UL38 (Apoptosis inhibitor UL38) in Human cytomegalovirus

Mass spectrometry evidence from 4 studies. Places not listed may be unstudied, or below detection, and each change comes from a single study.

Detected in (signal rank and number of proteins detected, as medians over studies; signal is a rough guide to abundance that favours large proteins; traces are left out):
  fibroblasts (Homo sapiens with human cytomegalovirus)  #3700 of 6600 (1 study)
  HFFF-TERT fibroblasts (Homo sapiens with human cytomegalovirus)  #4200 of 7300 (1 study)
  fibroblasts (Homo sapiens with Human betaherpesvirus 5)  #4200 of 6900 (1 study)
  HFFF2 cells (Homo sapiens with Human betaherpesvirus 5)  #4500 of 6800 (1 study)
  HFFF-TERT fibroblasts (Homo sapiens with Human betaherpesvirus 5)  #5100 of 7800 (1 study)